# Dorsal root ganglion proteome after spared nerve injury in adult female mice

Spared nerve injury cuts two of the three terminal branches of the sciatic nerve and leaves the sural branch intact, a standard mouse model of neuropathic pain. The lumbar L3 to L5 dorsal root ganglia of 12-week-old female mice were compared between injured and sham-operated animals seven days after surgery.

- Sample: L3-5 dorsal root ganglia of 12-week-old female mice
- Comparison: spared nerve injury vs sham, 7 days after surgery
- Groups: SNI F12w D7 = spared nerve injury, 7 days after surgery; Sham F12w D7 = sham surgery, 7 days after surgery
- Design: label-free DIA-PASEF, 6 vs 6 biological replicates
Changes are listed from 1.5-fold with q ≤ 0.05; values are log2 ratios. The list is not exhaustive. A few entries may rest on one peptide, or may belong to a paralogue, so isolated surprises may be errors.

Of 9736 proteins tested, 4 were higher and 1 lower in “SNI F12w D7” than in “Sham F12w D7”.

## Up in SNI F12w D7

| gene | name | log2 fold change | consistent replicates |
| --- | --- | --- | --- |
| Arg2 | Arginase-2, mitochondrial | +0.9 | 6/6 |
| Rasgrf2 | Ras-specific guanine nucleotide-releasing factor 2 | +0.8 | 6/6 |
| Tnik | Traf2 and NCK-interacting protein kinase | +0.7 | 6/6 |
| Pde1a | Dual specificity calcium/calmodulin-dependent 3',5'-cyclic nucleotide phosphodiesterase 1A | +0.6 | 6/6 |

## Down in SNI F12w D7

| symbol | description | log2 fold change | consistent replicates |
| --- | --- | --- | --- |
| Fbp1 | Fructose-1,6-bisphosphatase 1 | -0.7 | 6/6 |

Arginase-2, the Ras activator Rasgrf2, the kinase Tnik and the phosphodiesterase Pde1a increase, while fructose-1,6-bisphosphatase 1 falls. The response is modest in a whole ganglion in which only a fraction of neurons were axotomised.